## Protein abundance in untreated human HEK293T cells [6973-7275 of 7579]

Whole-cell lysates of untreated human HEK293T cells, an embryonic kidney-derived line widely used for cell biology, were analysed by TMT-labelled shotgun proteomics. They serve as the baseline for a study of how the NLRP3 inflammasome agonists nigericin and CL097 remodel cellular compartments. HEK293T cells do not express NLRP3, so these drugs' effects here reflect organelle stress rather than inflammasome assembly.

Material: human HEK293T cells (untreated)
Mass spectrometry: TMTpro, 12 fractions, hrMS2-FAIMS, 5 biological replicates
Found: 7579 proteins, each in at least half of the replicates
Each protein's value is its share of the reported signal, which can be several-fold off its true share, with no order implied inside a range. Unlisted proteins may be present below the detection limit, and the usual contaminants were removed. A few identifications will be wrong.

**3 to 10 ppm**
gene name	description
AASDH	Beta-alanine-activating enzyme
ABCC5	ATP-binding cassette sub-family C member 5
ABHD18	Protein ABHD18
ACAD10	Acyl-CoA dehydrogenase family member 10
ACTBL2	Beta-actin-like protein 2
ACVR2B	Activin receptor type-2B
ADAP1	Arf-GAP with dual PH domain-containing protein 1
AGPAT1	1-acyl-sn-glycerol-3-phosphate acyltransferase alpha
ALX1	ALX homeobox protein 1
AMMECR1L	AMMECR1-like protein
ANKRD39	Ankyrin repeat domain-containing protein 39
AP1AR	AP-1 complex-associated regulatory protein
AP4M1	AP-4 complex subunit mu-1
APBB2	Amyloid beta precursor protein binding family B member 2
ARF1	ADP-ribosylation factor 1
ARHGEF6	Rho guanine nucleotide exchange factor 6
ARL13B	ADP-ribosylation factor-like protein 13B
ARMC5	Armadillo repeat-containing protein 5
ARV1	Protein ARV1
ATMIN	ATM interactor
ATN1	Atrophin-1
ATP11B	Phospholipid-transporting ATPase IF
ATP6AP2	Renin receptor
BLTP2	Bridge-like lipid transfer protein family member 2
BRI3BP	BRI3-binding protein
BRME1	Break repair meiotic recombinase recruitment factor 1
CCDC120	Coiled-coil domain-containing protein 120
CCDC34	Coiled-coil domain-containing protein 34
CCM2	Cerebral cavernous malformations 2 protein
CCN1	CCN family member 1
CCNJ	Cyclin-J
CCNQ	Cyclin-Q
CD81	CD81 antigen
CDC14A	Dual specificity protein phosphatase CDC14A
CDC37L1	Hsp90 co-chaperone Cdc37-like 1
CDH1	Cadherin-1
CDX2	Homeobox protein CDX-2
CEBPA	CCAAT/enhancer-binding protein alpha
CELSR2	Cadherin EGF LAG seven-pass G-type receptor 2
CEP15	Centrosomal protein 15
CEP57L1	Centrosomal protein CEP57L1
CERS1	Ceramide synthase 1
CHST10	Carbohydrate sulfotransferase 10
CLIP4	CAP-Gly domain-containing linker protein 4
CNST	Consortin
COL2A1	Collagen alpha-1(II) chain
COL6A2	Collagen alpha-2(VI) chain
CPE	Carboxypeptidase E
CST3	Cystatin-C
CTSC	Dipeptidyl peptidase 1
CTSL	Procathepsin L
CTSZ	Cathepsin Z
CYP20A1	Cytochrome P450 20A1
D2HGDH	D-2-hydroxyglutarate dehydrogenase, mitochondrial
DAD1	Dolichyl-diphosphooligosaccharide--protein glycosyltransferase subunit DAD1
DALRD3	DALR anticodon-binding domain-containing protein 3
DCBLD1	Discoidin, CUB and LCCL domain-containing protein 1
DERL1	Derlin-1
DGCR2	Integral membrane protein DGCR2/IDD
DGKA	Diacylglycerol kinase alpha
DGLUCY	D-glutamate cyclase, mitochondrial
DHRS1	Dehydrogenase/reductase SDR family member 1
DIP2C	Disco-interacting protein 2 homolog C
DIRAS1	GTP-binding protein Di-Ras1
DMTF1	Cyclin-D-binding Myb-like transcription factor 1
DNAJB5	DnaJ homolog subfamily B member 5
DNAL1	Dynein axonemal light chain 1
DOCK5	Dedicator of cytokinesis protein 5
DPF3	Zinc finger protein DPF3
DPH6	Diphthine--ammonia ligase
DSE	Dermatan-sulfate epimerase
DTD2	D-aminoacyl-tRNA deacylase 2
DXO	Decapping and exoribonuclease protein
EBAG9	Receptor-binding cancer antigen expressed on SiSo cells
EFNB2	Ephrin-B2
EMC10	ER membrane protein complex subunit 10
EMC9	ER membrane protein complex subunit 9
EMX1	Homeobox protein EMX1
ENOX2	Ecto-NOX disulfide-thiol exchanger 2
EPHB2	Ephrin type-B receptor 2
ERCC6L2	DNA excision repair protein ERCC-6-like 2
ETNK1	Ethanolamine kinase 1
EXPH5	Exophilin-5
FAM120C	Constitutive coactivator of PPAR-gamma-like protein 2
FAM171A1	Protein FAM171A1
FAM210B	Protein FAM210B, mitochondrial
FAM222B	Protein FAM222B
FAN1	Fanconi-associated nuclease 1
FANCM	Fanconi anemia group M protein
FASTKD1	FAST kinase domain-containing protein 1, mitochondrial
FBXL12	F-box/LRR-repeat protein 12
FBXL20	F-box and leucine-rich repeat protein 20, isoform CRA_a
FBXL4	F-box/LRR-repeat protein 4
FBXO33	F-box only protein 33
FGFR2	Fibroblast growth factor receptor 2
FHOD3	FH1/FH2 domain-containing protein 3
FIGN	Fidgetin
FNIP1	Folliculin-interacting protein 1
FOXJ3	Forkhead box protein J3
FYN	Tyrosine-protein kinase Fyn
G2E3	G2/M phase-specific E3 ubiquitin-protein ligase
GABPB2	GA-binding protein subunit beta-2
GALK2	N-acetylgalactosamine kinase
GALNT11	Polypeptide N-acetylgalactosaminyltransferase 11
GALNT4	Polypeptide N-acetylgalactosaminyltransferase 4
GATC	Glutamyl-tRNA(Gln) amidotransferase subunit C, mitochondrial
GFOD2	Glucose-fructose oxidoreductase domain-containing protein 2
GIPC3	PDZ domain-containing protein GIPC3
GLTP	Glycolipid transfer protein
GMIP	GEM-interacting protein
GNPTAB	N-acetylglucosamine-1-phosphotransferase subunits alpha/beta
GREB1L	GREB1-like protein
GUCD1	Protein GUCD1
GUCY1B1	Guanylate cyclase soluble subunit beta-1
HES1	Transcription factor HES-1
HOXB6	Homeobox protein Hox-B6
HOXD13	Homeobox protein Hox-D13
HS6ST2	Heparan-sulfate 6-O-sulfotransferase 2
ID4	DNA-binding protein inhibitor ID-4
IER3IP1	Immediate early response 3-interacting protein 1
IFT122	Intraflagellar transport protein 122 homolog
INO80E	INO80 complex subunit E
ITPKA	Inositol-trisphosphate 3-kinase A
ITPKB	Inositol-trisphosphate 3-kinase B
ITPR3	Inositol 1,4,5-trisphosphate-gated calcium channel ITPR3
KBTBD7	Kelch repeat and BTB domain-containing protein 7
LENG9	Leukocyte receptor cluster member 9
LETMD1	LETM1 domain-containing protein 1
LIAT1	Protein LIAT1
LIMK1	LIM domain kinase 1
LIN52	Protein lin-52 homolog
LMBRD2	G-protein coupled receptor-associated protein LMBRD2
LPCAT3	Lysophospholipid acyltransferase 5
LRRC1	Leucine-rich repeat-containing protein 1
LRRCC1	Leucine-rich repeat and coiled-coil domain-containing protein 1
LYRM4	LYR motif-containing protein 4
LYSMD2	LysM and putative peptidoglycan-binding domain-containing protein 2
MACIR	Macrophage immunometabolism regulator
MAD2L1BP	MAD2L1-binding protein
MAP3K5	Mitogen-activated protein kinase kinase kinase 5
MAP3K6	Mitogen-activated protein kinase kinase kinase 6
MAPK7	Mitogen-activated protein kinase 7
MCRIP2	MAPK regulated corepressor interacting protein 2
MEIOC	Meiosis-specific coiled-coil domain-containing protein MEIOC
MGAT5	Alpha-1,6-mannosylglycoprotein 6-beta-N-acetylglucosaminyltransferase A
MIER3	Mesoderm induction early response protein 3
MMAA	Methylmalonic aciduria type A protein, mitochondrial
MROH2B	Maestro heat-like repeat-containing protein family member 2B
MRPL34	Large ribosomal subunit protein bL34m
MT-CYB	Cytochrome b
MTF1	Metal regulatory transcription factor 1
MTFP1	Mitochondrial fission process protein 1
MTG2	Mitochondrial ribosome-associated GTPase 2
MTMR8	Phosphatidylinositol-3,5-bisphosphate 3-phosphatase MTMR8
MUL1	Mitochondrial ubiquitin ligase activator of NFKB 1
MYH2	Myosin-2
MYO19	Unconventional myosin-XIX
NAV2	Neuron navigator 2
NBEAL2	Neurobeachin-like protein 2
NCR3LG1	Natural cytotoxicity triggering receptor 3 ligand 1
NDFIP1	NEDD4 family-interacting protein 1
NDUFA5	NADH dehydrogenase [ubiquinone] 1 alpha subcomplex subunit 5
NEB	Nebulin
NET1	Neuroepithelial cell-transforming gene 1 protein
NKIRAS1	NF-kappa-B inhibitor-interacting Ras-like protein 1
NPTX1	Neuronal pentraxin-1
NTAN1	Protein N-terminal asparagine amidohydrolase
NUDT14	Uridine diphosphate glucose pyrophosphatase NUDT14
NUDT18	8-oxo-dGDP phosphatase NUDT18
NUDT2	Bis(5'-nucleosyl)-tetraphosphatase [asymmetrical]
NUS1	Dehydrodolichyl diphosphate synthase complex subunit NUS1
OTUB2	Ubiquitin thioesterase OTUB2
PAFAH2	Platelet-activating factor acetylhydrolase 2, cytoplasmic
PARD3B	Partitioning defective 3 homolog B
PARP4	Protein mono-ADP-ribosyltransferase PARP4
PBX1	Pre-B-cell leukemia transcription factor 1
PCSK5	Proprotein convertase subtilisin/kexin type 5
PCSK6	Proprotein convertase subtilisin/kexin type 6
PEX13	Peroxisomal membrane protein PEX13
PHF19	PHD finger protein 19
PHLDA3	Pleckstrin homology-like domain family A member 3
PHLPP2	PH domain leucine-rich repeat-containing protein phosphatase 2
PIGH	Phosphatidylinositol N-acetylglucosaminyltransferase subunit H
PKN3	Serine/threonine-protein kinase N3
PLCB1	1-phosphatidylinositol 4,5-bisphosphate phosphodiesterase beta-1
PLEKHM1	Pleckstrin homology domain-containing family M member 1
PMS1	PMS1 protein homolog 1
PODXL	Podocalyxin
POLR2L	DNA-directed RNA polymerases I, II, and III subunit RPABC5
POM121C	Nuclear envelope pore membrane protein POM 121C
POTEE	POTE ankyrin domain family member E
PPFIBP2	Liprin-beta-2
PPM1E	Protein phosphatase 1E
PRAF2	PRA1 family protein 2
PRNP	Major prion protein
PROX1	Prospero homeobox protein 1
PWWP2A	PWWP domain-containing protein 2A
RAB11FIP3	Rab11 family-interacting protein 3
RAB28	Ras-related protein Rab-28
RAB31	Ras-related protein Rab-31
RAD54L	DNA repair and recombination protein RAD54-like
RAD9A	Cell cycle checkpoint control protein RAD9A
RARA	Retinoic acid receptor alpha
RBCK1	RanBP-type and C3HC4-type zinc finger-containing protein 1
RBM4B	RNA-binding protein 4B
REEP1	Receptor expression-enhancing protein 1
RELL1	RELT-like protein 1
RFTN1	Raftlin
RGP1	RAB6A-GEF complex partner protein 2
RGS10	Regulator of G-protein signaling 10
RNF111	E3 ubiquitin-protein ligase Arkadia
RNF130	E3 ubiquitin-protein ligase RNF130
RPS6KA4	Ribosomal protein S6 kinase alpha-4
RRAS	Ras-related protein R-Ras
RTL6	Retrotransposon Gag-like protein 6
SCYL3	Protein-associating with the carboxyl-terminal domain of ezrin
SEL1L	Protein sel-1 homolog 1
SELENOT	Thioredoxin reductase-like selenoprotein T
SETD5	Histone-lysine N-methyltransferase SETD5
SFI1	Protein SFI1 homolog
SFR1	Swi5-dependent recombination DNA repair protein 1 homolog
SFXN4	Sideroflexin-4
SGK3	Serine/threonine-protein kinase Sgk3
SGSH	N-sulphoglucosamine sulphohydrolase
SH2D4A	SH2 domain-containing protein 4A
SIX5	Homeobox protein SIX5
SLC25A17	Peroxisomal membrane protein PMP34
SMAD9	Mothers against decapentaplegic homolog 9
SMIM20	Small integral membrane protein 20
SMTNL2	Smoothelin-like protein 2
SNCB	Beta-synuclein
SNX8	Sorting nexin-8
SOBP	Sine oculis-binding protein homolog
SOWAHC	Ankyrin repeat domain-containing protein SOWAHC
SP3	Transcription factor Sp3
SPA17	Sperm surface protein Sp17
SPIN2B	Spindlin-2B
SPPL2B	Signal peptide peptidase-like 2B
STIM2	Stromal interaction molecule 2
STK11	Serine/threonine-protein kinase STK11
STRIP2	Striatin-interacting protein 2
SULT1A1	Sulfotransferase 1A1
SUN1	SUN domain-containing protein 1
SZT2	KICSTOR complex protein SZT2
TBC1D12	TBC1 domain family member 12
TBCK	TBC domain-containing protein kinase-like protein
TFDP2	Transcription factor Dp-2
TGOLN2	Trans-Golgi network integral membrane protein 2
THAP3	THAP domain-containing protein 3
THBS4	Thrombospondin-4
TIMM8A	Mitochondrial import inner membrane translocase subunit Tim8 A
TM7SF2	Delta(14)-sterol reductase TM7SF2
TMEM106B	Transmembrane protein 106B
TMEM161A	Transmembrane protein 161A
TMEM186	Transmembrane protein 186
TMEM237	Transmembrane protein 237
TMLHE	Trimethyllysine dioxygenase, mitochondrial
TRAPPC14	Trafficking protein particle complex subunit 14
TRIM39	E3 ubiquitin-protein ligase TRIM39
TRIM47	E3 ubiquitin-protein ligase TRIM47
TSC22D3	TSC22 domain family protein 3
TSPAN31	Tetraspanin-31
TTC17	Tetratricopeptide repeat protein 17
TTC7A	Tetratricopeptide repeat protein 7A
TUBB2B	Tubulin beta-2B chain
TYK2	Non-receptor tyrosine-protein kinase TYK2
UBE2B	Ubiquitin-conjugating enzyme E2 B
UBIAD1	UbiA prenyltransferase domain-containing protein 1
USP46	Ubiquitin carboxyl-terminal hydrolase 46
VANGL2	Vang-like protein 2
VAV2	Guanine nucleotide exchange factor VAV2
WASF3	Actin-binding protein WASF3
WDR24	GATOR2 complex protein WDR24
ZBED5	Zinc finger BED domain-containing protein 5
ZBTB12	Zinc finger and BTB domain-containing protein 12
ZBTB44	Zinc finger and BTB domain-containing protein 44
ZDHHC7	Palmitoyltransferase ZDHHC7
ZFP1	Zinc finger protein 1 homolog
ZFPM2	Zinc finger protein ZFPM2
ZKSCAN3	Zinc finger protein with KRAB and SCAN domains 3
ZMAT3	Zinc finger matrin-type protein 3
ZNF444	Zinc finger protein 444
ZNF446	Zinc finger protein 446
ZNF48	Zinc finger protein 48
ZNF521	Zinc finger protein 521
ZNF616	Zinc finger protein 616
ZNF664	Zinc finger protein 664
ZNF689	Zinc finger protein 689
ZNF7	Zinc finger protein 7
ZNF747	Zinc finger protein 747
ZNF771	Zinc finger protein 771
ZRANB3	DNA annealing helicase and endonuclease ZRANB3
ZSCAN2	Zinc finger and SCAN domain-containing protein 2
ZSCAN9	Zinc finger and SCAN domain-containing protein 9

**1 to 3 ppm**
gene name	protein name
ALS2	Alsin
CD99	CD99 antigen
DPY19L4	Probable C-mannosyltransferase DPY19L4
GK5	Glycerol kinase 5
HPS4	BLOC-3 complex member HPS4
HYLS1	Centriolar and ciliogenesis-associated protein HYLS1
ING1	Inhibitor of growth protein 1
KLHL28	Kelch-like protein 28
RBM11	Splicing regulator RBM11